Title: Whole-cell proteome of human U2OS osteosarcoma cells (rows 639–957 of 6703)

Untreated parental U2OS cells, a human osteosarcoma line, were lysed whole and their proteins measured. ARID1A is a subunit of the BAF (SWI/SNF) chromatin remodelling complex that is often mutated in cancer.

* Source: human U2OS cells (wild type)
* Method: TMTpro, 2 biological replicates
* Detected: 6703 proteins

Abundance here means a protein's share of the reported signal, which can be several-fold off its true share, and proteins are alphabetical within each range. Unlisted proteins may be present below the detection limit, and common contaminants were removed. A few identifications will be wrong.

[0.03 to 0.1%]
* ACOT1 Acyl-coenzyme A thioesterase 1
* AK2 Adenylate kinase 2, mitochondrial
* AKAP9 A-kinase anchor protein 9
* AKR1A1 Aldo-keto reductase family 1 member A1
* AKR1B1 Aldo-keto reductase family 1 member B1
* AMPD2 AMP deaminase 2
* APEX1 DNA repair nuclease/redox regulator APEX1
* ARCN1 Coatomer subunit delta
* ARFGAP3 ADP-ribosylation factor GTPase-activating protein 3
* ARHGDIA Rho GDP-dissociation inhibitor 1
* BIRC6 Dual E2 ubiquitin-conjugating enzyme/E3 ubiquitin-protein ligase BIRC6
* CAP2 Adenylyl cyclase-associated protein 2
* CAPN1 Calpain-1 catalytic subunit
* CAPRIN1 Caprin-1
* CAVIN2 Caveolae-associated protein 2
* CD109 CD109 antigen
* CD2AP CD2-associated protein
* CD44 CD44 antigen
* CDC5L Cell division cycle 5-like protein
* CEBPZ CCAAT/enhancer-binding protein zeta
* CHAMP1 Chromosome alignment-maintaining phosphoprotein 1
* CIT Citron Rho-interacting kinase
* COL12A1 Collagen alpha-1(XII) chain
* COLGALT1 Procollagen galactosyltransferase 1
* CPA4 Carboxypeptidase A4
* CTNND1 Catenin delta-1
* CTSB Cathepsin B
* CTSD Cathepsin D
* CTTN Src substrate cortactin
* CUL4A Cullin-4A
* CUL5 Cullin-5
* DAP3 Small ribosomal subunit protein mS29
* DDOST Dolichyl-diphosphooligosaccharide--protein glycosyltransferase 48 kDa subunit
* DDX46 Probable ATP-dependent RNA helicase DDX46
* DDX47 Probable ATP-dependent RNA helicase DDX47
* DSTN Destrin
* DTYMK Thymidylate kinase
* EIF3D Eukaryotic translation initiation factor 3 subunit D
* EIF3H Eukaryotic translation initiation factor 3 subunit H
* EIF5 Eukaryotic translation initiation factor 5
* EIF5A Eukaryotic translation initiation factor 5A-1
* EMC1 ER membrane protein complex subunit 1
* EPHA2 Ephrin type-A receptor 2
* ERO1A ERO1-like protein alpha
* FARSB Phenylalanine--tRNA ligase beta subunit
* FBL rRNA 2'-O-methyltransferase fibrillarin
* FN1 Fibronectin
* FTSJ3 pre-rRNA 2'-O-ribose RNA methyltransferase FTSJ3
* FXR1 RNA-binding protein FXR1
* G3BP1 Ras GTPase-activating protein-binding protein 1
* GOLGA3 Golgin subfamily A member 3
* GOT2 Aspartate aminotransferase, mitochondrial
* HERC4 Probable E3 ubiquitin-protein ligase HERC4
* HM13 Signal peptide peptidase
* HMGCS1 Hydroxymethylglutaryl-CoA synthase, cytoplasmic
* ITGA3 Integrin alpha-3
* KIF11 Kinesin-like protein KIF11
* LRRC40 Leucine-rich repeat-containing protein 40
* LRRC59 Leucine-rich repeat-containing protein 59
* MACROH2A1 Core histone macro-H2A.1
* MAGEA4 Melanoma-associated antigen 4
* NAP1L4 Nucleosome assembly protein 1-like 4
* NDC80 Kinetochore protein NDC80 homolog
* NOC2L Nucleolar complex protein 2 homolog
* NOC3L Nucleolar complex protein 3 homolog
* NOP56 Nucleolar protein 56
* NSFL1C NSFL1 cofactor p47
* NUF2 Kinetochore protein Nuf2
* NUP107 Nuclear pore complex protein Nup107
* NUP54 Nucleoporin p54
* NUP88 Nuclear pore complex protein Nup88
* OGDH 2-oxoglutarate dehydrogenase complex component E1
* P3H1 Prolyl 3-hydroxylase 1
* P4HA2 Prolyl 4-hydroxylase subunit alpha-2
* PARP14 Protein mono-ADP-ribosyltransferase PARP14
* PCYOX1 Prenylcysteine oxidase 1
* PEA15 Astrocytic phosphoprotein PEA-15
* PFKL ATP-dependent 6-phosphofructokinase, liver type
* PFKM ATP-dependent 6-phosphofructokinase, muscle type
* PGAM1 Phosphoglycerate mutase 1
* PLAA Phospholipase A-2-activating protein
* PLCB3 1-phosphatidylinositol 4,5-bisphosphate phosphodiesterase beta-3
* PLIN3 Perilipin-3
* POLR1A DNA-directed RNA polymerase I subunit RPA1
* POR NADPH--cytochrome P450 reductase
* PPID Peptidyl-prolyl cis-trans isomerase D
* PPM1G Protein phosphatase 1G
* PRPF19 Pre-mRNA-processing factor 19
* PRPF6 Pre-mRNA-processing factor 6
* PSMA5 Proteasome subunit alpha type-5
* PSMA6 Proteasome subunit alpha type-6
* PSMC1 26S proteasome regulatory subunit 4
* PSMC4 26S proteasome regulatory subunit 6B
* PSME3 Proteasome activator complex subunit 3
* PTPN23 Tyrosine-protein phosphatase non-receptor type 23
* PYCR1 Pyrroline-5-carboxylate reductase 1, mitochondrial
* RAB34 Ras-related protein Rab-34
* RBM25 RNA-binding protein 25
* RBM28 RNA-binding protein 28
* RNPEP Aminopeptidase B
* ROCK1 Rho-associated protein kinase 1
* RPL12 Large ribosomal subunit protein uL11
* RPL18A Large ribosomal subunit protein eL20
* RPL35A Large ribosomal subunit protein eL33
* RPL6 Large ribosomal subunit protein eL6
* RPS12 Small ribosomal subunit protein eS12
* RSF1 Remodeling and spacing factor 1
* SAE1 SUMO-activating enzyme subunit 1
* SBDS Ribosome maturation protein SBDS
* SCP2 Sterol carrier protein 2
* SEC23A Protein transport protein Sec23A
* SEPTIN10 Septin-10
* SF3A1 Splicing factor 3A subunit 1
* SH3PXD2B SH3 and PX domain-containing protein 2B
* SLC25A3 Solute carrier family 25 member 3
* SNX6 Sorting nexin-6
* SRRT Serrate RNA effector molecule homolog
* STAM Signal transducing adapter molecule 1
* SUPT5H Transcription elongation factor SPT5
* SUPT6H Transcription elongation factor SPT6
* SWAP70 Switch-associated protein 70
* TALDO1 Transaldolase
* TBCD Tubulin-specific chaperone D
* THOC2 THO complex subunit 2
* TMED10 Transmembrane emp24 domain-containing protein 10
* TP53BP1 TP53-binding protein 1
* TRIM28 Transcription intermediary factor 1-beta
* TXN Thioredoxin
* UBA3 NEDD8-activating enzyme E1 catalytic subunit
* UBAP2L Ubiquitin-associated protein 2-like
* UNC45A Protein unc-45 homolog A
* USO1 General vesicular transport factor p115
* USP11 Ubiquitin carboxyl-terminal hydrolase 11
* USP14 Ubiquitin carboxyl-terminal hydrolase 14
* UTP6 U3 small nucleolar RNA-associated protein 6 homolog
* VAPA Vesicle-associated membrane protein-associated protein A
* VBP1 Prefoldin subunit 3
* WDR3 WD repeat-containing protein 3
* ZW10 Centromere/kinetochore protein zw10 homolog

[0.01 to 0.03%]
* AATF Protein AATF
* ABCD3 ATP-binding cassette sub-family D member 3
* ACAT1 Acetyl-CoA acetyltransferase, mitochondrial
* ACAT2 Acetyl-CoA acetyltransferase, cytosolic
* ADD3 Gamma-adducin
* ADK Adenosine kinase
* ADSL Adenylosuccinate lyase
* AGPS Alkyldihydroxyacetonephosphate synthase, peroxisomal
* AHCTF1 Protein ELYS
* ALCAM CD166 antigen
* ANP32A Acidic leucine-rich nuclear phosphoprotein 32 family member A
* ANXA11 Annexin A11
* ARVCF Splicing regulator ARVCF
* ASAP1 Arf-GAP with SH3 domain, ANK repeat and PH domain-containing protein 1
* ATP6V1E1 V-type proton ATPase subunit E 1
* BAIAP2 BAR/IMD domain-containing adapter protein 2
* BCAP31 B-cell receptor-associated protein 31
* BLVRA Biliverdin reductase A
* CDC27 Cell division cycle protein 27 homolog
* CDK1 Cyclin-dependent kinase 1
* CDK6 Cyclin-dependent kinase 6
* CIP2A Protein CIP2A
* CLASP1 CLIP-associating protein 1
* COMT Catechol O-methyltransferase
* COTL1 Coactosin-like protein
* COX5B Cytochrome c oxidase subunit 5B, mitochondrial
* CRNKL1 Crooked neck-like protein 1
* CRYZ Quinone oxidoreductase
* CSRP1 Cysteine and glycine-rich protein 1
* CTNNBL1 Beta-catenin-like protein 1
* CUL2 Cullin-2
* CUL3 Cullin-3
* CYFIP1 Cytoplasmic FMR1-interacting protein 1
* DDAH2 Putative hydrolase DDAH2
* DDX10 Probable ATP-dependent RNA helicase DDX10
* DDX42 ATP-dependent RNA helicase DDX42
* DHX29 ATP-dependent RNA helicase DHX29
* DLD Dihydrolipoyl dehydrogenase, mitochondrial
* DLST Dihydrolipoyllysine-residue succinyltransferase component of 2-oxoglutarate dehydrogenase complex, mitochondrial
* DNAJB11 DnaJ homolog subfamily B member 11
* DOCK7 Dedicator of cytokinesis protein 7
* ECE1 Endothelin-converting enzyme 1
* EIF2B1 Translation initiation factor eIF2B subunit alpha
* EIF3I Eukaryotic translation initiation factor 3 subunit I
* EIF3J Eukaryotic translation initiation factor 3 subunit J
* EIF3M Eukaryotic translation initiation factor 3 subunit M
* ELP1 Elongator complex protein 1
* EML4 Echinoderm microtubule-associated protein-like 4
* EXOC8 Exocyst complex component 8
* EXOSC10 Exosome complex component 10
* FDFT1 Squalene synthase
* FDXR NADPH:adrenodoxin oxidoreductase, mitochondrial
* FEN1 Flap endonuclease 1
* FHL1 Four and a half LIM domains protein 1
* FHOD1 FH1/FH2 domain-containing protein 1
* FLOT1 Flotillin-1
* GBA1 Lysosomal acid glucosylceramidase
* GLMN Glomulin
* GLOD4 Glyoxalase domain-containing protein 4
* GLRX Glutaredoxin-1
* GNL3 Guanine nucleotide-binding protein-like 3
* GNS N-acetylglucosamine-6-sulfatase
* GPD2 Glycerol-3-phosphate dehydrogenase, mitochondrial
* GPKOW G-patch domain and KOW motifs-containing protein
* GRIPAP1 GRIP1-associated protein 1
* GTF2I General transcription factor II-I
* GTF3C1 General transcription factor 3C polypeptide 1
* GTPBP4 GTP-binding protein 4
* H1-2 Histone H1.2
* HIP1R Huntingtin-interacting protein 1-related protein
* HNRNPDL Heterogeneous nuclear ribonucleoprotein D-like
* HSD17B10 3-hydroxyacyl-CoA dehydrogenase type-2
* IFI16 Gamma-interferon-inducible protein 16
* IGF2R Cation-independent mannose-6-phosphate receptor
* INPPL1 Phosphatidylinositol 3,4,5-trisphosphate 5-phosphatase 2
* IPO9 Importin-9
* IST1 IST1 homolog
* KHDRBS1 KH domain-containing, RNA-binding, signal transduction-associated protein 1
* KIF2C Kinesin-like protein KIF2C
* LETM1 Mitochondrial proton/calcium exchanger protein
* LMO7 LIM domain only protein 7
* MANF Mesencephalic astrocyte-derived neurotrophic factor
* MAOA Amine oxidase [flavin-containing] A
* MAP3K20 Mitogen-activated protein kinase kinase kinase 20
* MAPK1 Mitogen-activated protein kinase 1
* MAT2A S-adenosylmethionine synthase isoform type-2
* MDC1 Mediator of DNA damage checkpoint protein 1
* MIA3 Transport and Golgi organization protein 1 homolog
* MMUT Methylmalonyl-CoA mutase, mitochondrial
* MOV10 Helicase MOV-10
* MPHOSPH10 U3 small nucleolar ribonucleoprotein protein MPP10
* MPRIP Myosin phosphatase Rho-interacting protein
* MRC2 C-type mannose receptor 2
* MRE11 Double-strand break repair protein MRE11
* MRPS5 Small ribosomal subunit protein uS5m
* MYO18A Unconventional myosin-XVIIIa
* NCAM1 Neural cell adhesion molecule 1
* NDUFS1 NADH-ubiquinone oxidoreductase 75 kDa subunit, mitochondrial
* NF2 Merlin
* NOP58 Nucleolar protein 58
* NXF1 Nuclear RNA export factor 1
* PABPC1 Polyadenylate-binding protein 1
* PARK7 Parkinson disease protein 7
* PARP4 Protein mono-ADP-ribosyltransferase PARP4
* PARVA Alpha-parvin
* PBRM1 Protein polybromo-1
* PCBP1 Poly(rC)-binding protein 1
* PDPR Pyruvate dehydrogenase phosphatase regulatory subunit, mitochondrial
* PFDN6 Prefoldin subunit 6
* PGM2 Phosphopentomutase
* PHB2 Prohibitin-2
* PKN2 Serine/threonine-protein kinase N2
* PLOD3 Multifunctional procollagen lysine hydroxylase and glycosyltransferase LH3
* POGZ Pogo transposable element with ZNF domain
* POLD1 DNA polymerase delta catalytic subunit
* PPIH Peptidyl-prolyl cis-trans isomerase H
* PPP1R12A Protein phosphatase 1 regulatory subunit 12A
* PPP1R13L RelA-associated inhibitor
* PPP1R7 Protein phosphatase 1 regulatory subunit 7
* PPP3R1 Calcineurin subunit B type 1
* PPP6R3 Serine/threonine-protein phosphatase 6 regulatory subunit 3
* PREP Prolyl endopeptidase
* PRPF40A Pre-mRNA-processing factor 40 homolog A
* PSIP1 PC4 and SFRS1-interacting protein
* PSMA1 Proteasome subunit alpha type-1
* PSME4 Proteasome activator complex subunit 4
* PTPN1 Tyrosine-protein phosphatase non-receptor type 1
* PUM3 Pumilio homolog 3
* PWP2 Periodic tryptophan protein 2 homolog
* RAB32 Ras-related protein Rab-32
* RAB3GAP2 Rab3 GTPase-activating protein non-catalytic subunit
* RAD23B UV excision repair protein RAD23 homolog B
* RALY RNA-binding protein Raly
* RPAP3 RNA polymerase II-associated protein 3
* RPL30 Large ribosomal subunit protein eL30
* RPL9 Large ribosomal subunit protein uL6
* RPS23 Small ribosomal subunit protein uS12
* SAMM50 Sorting and assembly machinery component 50 homolog
* SARS1 Serine--tRNA ligase, cytoplasmic
* SCFD1 Sec1 family domain-containing protein 1
* SEC16A Protein transport protein Sec16A
* SF3A3 Splicing factor 3A subunit 3
* SFXN1 Sideroflexin-1
* SH3GL1 Endophilin-A2
* SH3KBP1 SH3 domain-containing kinase-binding protein 1
* SKIC2 Superkiller complex protein 2
* SKP1 S-phase kinase-associated protein 1
* SLK STE20-like serine/threonine-protein kinase
* SMARCC1 SWI/SNF complex subunit SMARCC1
* SMARCC2 SWI/SNF complex subunit SMARCC2
* SNX1 Sorting nexin-1
* SOD1 Superoxide dismutase [Cu-Zn]
* SRI Sorcin
* STEAP3 Metalloreductase STEAP3
* STRN Striatin
* STT3A Dolichyl-diphosphooligosaccharide--protein glycosyltransferase subunit STT3A
* SUCLA2 Succinate--CoA ligase [ADP-forming] subunit beta, mitochondrial
* SUGT1 Protein SGT1 homolog
* TBCB Tubulin-folding cofactor B
* TBL3 Transducin beta-like protein 3
* TFG Protein TFG
* TIMM44 Mitochondrial import inner membrane translocase subunit TIM44
* TOMM70 Mitochondrial import receptor subunit TOM70
* TPT1 Translationally-controlled tumor protein
* TPX2 Targeting protein for Xklp2
* TRAP1 Heat shock protein 75 kDa, mitochondrial
* TRIP13 Pachytene checkpoint protein 2 homolog
* TUBA3D Tubulin alpha-3D chain
* U2AF2 Splicing factor U2AF 65 kDa subunit
* UAP1 UDP-N-acetylhexosamine pyrophosphorylase
* UBE4B Ubiquitin conjugation factor E4 B
* UFD1 Ubiquitin recognition factor in ER-associated degradation protein 1
* UPF1 Regulator of nonsense transcripts 1
* UQCRC2 Cytochrome b-c1 complex subunit 2, mitochondrial
* USP47 Ubiquitin carboxyl-terminal hydrolase 47
* VAT1 Synaptic vesicle membrane protein VAT-1 homolog
* WDR12 Ribosome biogenesis protein WDR12
* WDR36 WD repeat-containing protein 36
* WDR75 WD repeat-containing protein 75
* YME1L1 ATP-dependent zinc metalloprotease YME1L1